Antibody-guided APEX2 proximity labelling of ALS-mutant profilin 1 C71G in methanol-fixed human HEK293T cells

Profilin 1 (PFN1) is a small actin-binding protein, and point mutations such as C71G cause familial amyotrophic lateral sclerosis and make the protein prone to aggregate. HEK293T cells expressed PFN1 C71G either fused to a SunTag epitope or untagged. After methanol fixation they were labelled in trans with a purified anti-SunTag antibody–APEX2 fusion, and the biotinylated neighbours were pulled down with streptavidin and identified by mass spectrometry.

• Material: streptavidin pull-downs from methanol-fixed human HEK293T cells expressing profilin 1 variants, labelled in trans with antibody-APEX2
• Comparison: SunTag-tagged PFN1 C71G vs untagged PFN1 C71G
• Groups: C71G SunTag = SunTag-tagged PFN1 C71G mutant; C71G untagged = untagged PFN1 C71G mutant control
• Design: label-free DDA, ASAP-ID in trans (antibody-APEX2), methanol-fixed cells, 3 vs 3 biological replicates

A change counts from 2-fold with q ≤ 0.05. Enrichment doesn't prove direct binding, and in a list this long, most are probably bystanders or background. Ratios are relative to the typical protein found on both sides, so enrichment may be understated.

Of 1092 proteins tested, 130 were enriched.

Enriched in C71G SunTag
• DNAJC7 — 11-fold, q=0.001
• PFN1 — 8.9-fold, q=0.0002
• CLPB — 7.8-fold, q=0.004
• LONP1 — 6.3-fold, q=0.004
• STUB1 — 6.2-fold, q=0.01
• LARS2 — 5.3-fold, q=0.005
• ATAD3A — 5.1-fold, q=0.003
• ATP5PB — 5-fold, q=0.0003
• DNAJA1 — 4.9-fold, q=0.001
• KTN1 — 4.7-fold, q=0.003
• FAF1 — 4.6-fold, q=0.004
• TOMM70 — 4.5-fold, q=0.001
• G3BP1 — 4.4-fold, q=0.0002
• EIF3I — 4.4-fold, q=0.001
• IMMT — 4.2-fold, q=0.0008
• MIA3 — 4.2-fold, q=0.003
• GFM1 — 4.1-fold, q=0.006
• PMPCA — 4-fold, q=0.006
• ATP5F1C — 3.7-fold, q=0.0007
• NEFM — 3.5-fold, q=0.005
• AIFM1 — 3.4-fold, q=0.001
• DLAT — 3.4-fold, q=0.002
• SEC24B — 3.3-fold, q=0.01
• PSMC4 — 3.3-fold, q=0.001
• HSPA1A/HSPA1B — 3.3-fold, q=0.0002
• ALDH1B1 — 3.3-fold, q=0.005
• LETM1 — 3.2-fold, q=0.002
• PRDX4 — 3.2-fold, q=0.006
• TRAP1 — 3.2-fold, q=0.0008
• NNT — 3.2-fold, q=0.006
• SERPINH1 — 3.1-fold, q=0.005
• HSPB1 — 3.1-fold, q=0.006
• DNM1L — 3.1-fold, q=0.02
• TBRG4 — 3.1-fold, q=0.003
• AARS2 — 3.1-fold, q=0.003
• HSP90B1 — 3.1-fold, q=0.0005
• ME2 — 3.1-fold, q=0.007
• ERP44 — 3-fold, q=0.007
• GRPEL1 — 3-fold, q=0.03
• GLS — 3-fold, q=0.002
• ATP5F1B — 3-fold, q=0.0008
• HDHD5 — 3-fold, q=0.01
• ATP5F1A — 2.9-fold, q=0.0005
• PCNT — 2.9-fold, q=0.02
• OGDH — 2.9-fold, q=0.007
• HADHB — 2.8-fold, q=0.005
• COX4I1 — 2.8-fold, q=0.004
• DCTN2 — 2.8-fold, q=0.004
• SLC25A13 — 2.8-fold, q=0.01
• COPE — 2.8-fold, q=0.002
• GPD2 — 2.7-fold, q=0.006
• SEC31A — 2.7-fold, q=0.004
• RACK1 — 2.7-fold, q=0.008
• PSMD7 — 2.7-fold, q=0.01
• MTR — 2.6-fold, q=0.003
• NUP133 — 2.6-fold, q=0.02
• ALDH18A1 — 2.6-fold, q=0.0005
• CYP51A1 — 2.6-fold, q=0.006
• IDH2 — 2.6-fold, q=0.01
• CS — 2.6-fold, q=0.001
• CALR — 2.6-fold, q=0.006
• PDHB — 2.5-fold, q=0.002
• PHB2 — 2.5-fold, q=0.002
• HNRNPA3 — 2.5-fold, q=0.006
• NDUFS2 — 2.5-fold, q=0.02
• SUMO2/SUMO4 — 2.5-fold, q=0.02
• TSFM — 2.5-fold, q=0.01
• TFRC — 2.5-fold, q=0.01
• G3BP2 — 2.5-fold, q=0.003
• RBM4/RBM4B — 2.4-fold, q=0.02
• EIF4G2 — 2.4-fold, q=0.003
• CANX — 2.4-fold, q=0.002
• PRDX3 — 2.4-fold, q=0.003
• SUCLA2 — 2.4-fold, q=0.01
• DDOST — 2.4-fold, q=0.01
• NDUFA8 — 2.4-fold, q=0.007
• RAB14 — 2.4-fold, q=0.01
• ECI1 — 2.4-fold, q=0.02
• HYOU1 — 2.4-fold, q=0.007
• SAMM50 — 2.4-fold, q=0.02
• SFXN1 — 2.4-fold, q=0.006
• HSPA8 — 2.3-fold, q=0.0007
• HSPD1 — 2.3-fold, q=0.0004
• CAPRIN1 — 2.3-fold, q=0.02
• CKMT1A — 2.3-fold, q=0.009
• DHCR24 — 2.3-fold, q=0.006
• PABPC1 — 2.3-fold, q=0.002
• LRPPRC — 2.3-fold, q=0.001
• PGAM5 — 2.3-fold, q=0.005
• IARS2 — 2.3-fold, q=0.002
• RPN1 — 2.3-fold, q=0.002
• LRRC41 — 2.3-fold, q=0.02
• GOT2 — 2.3-fold, q=0.002
• HSPA9 — 2.3-fold, q=0.003
• EMD — 2.3-fold, q=0.05
• HSDL2 — 2.2-fold, q=0.01
• CPOX — 2.2-fold, q=0.006
• ETFDH — 2.2-fold, q=0.02
• HADHA — 2.2-fold, q=0.001
• TUBG1/TUBG2 — 2.2-fold, q=0.009
• PDHA1 — 2.2-fold, q=0.003
• HK1 — 2.2-fold, q=0.004
• ARCN1 — 2.1-fold, q=0.03
• EPHX1 — 2.1-fold, q=0.01
• ETFB — 2.1-fold, q=0.009
• C1QBP — 2.1-fold, q=0.03
• PSMC6 — 2.1-fold, q=0.03
• SEC23A — 2.1-fold, q=0.01
• MRPS27 — 2.1-fold, q=0.01
• HAUS6 — 2.1-fold, q=0.02
• VCP — 2.1-fold, q=0.005
• UBAP2L — 2.1-fold, q=0.01
• AP3B1 — 2.1-fold, q=0.004
• PITRM1 — 2-fold, q=0.003
• PDIA4 — 2-fold, q=0.05
• PRKACB/PRKACA — 2-fold, q=0.02
• RBMX — 2-fold, q=0.04
• UBC — 2-fold, q=0.03
• COPG1 — 2-fold, q=0.006
• ALDH3A2 — 2-fold, q=0.01

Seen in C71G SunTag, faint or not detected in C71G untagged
• IPO8 — 3/3 replicates
• HSPA6 — 3/3 replicates
• NLN — 3/3 replicates
• RCN2 — 3/3 replicates
• TIMM44 — 3/3 replicates
• NDUFA13 — 3/3 replicates
• POR — 3/3 replicates
• RBBP7 — 3/3 replicates
• ATP5PD — 3/3 replicates
• NDUFA10 — 3/3 replicates

The most enriched proteins include chaperones and protein quality control factors: DNAJC7, DNAJA1, HSP70 (HSPA1A/HSPA1B, HSPA6) and the E3 ligase CHIP (STUB1). Many mitochondrial proteins are also enriched, among them the disaggregase CLPB, LON protease, TOM70, TRAP1, mortalin (HSPA9) and ATP synthase subunits, which fits this mutant forming cytoplasmic aggregates. Both groups overexpress the same mutant, so the comparison reflects proximity to the tagged protein and not the effect of the mutation itself.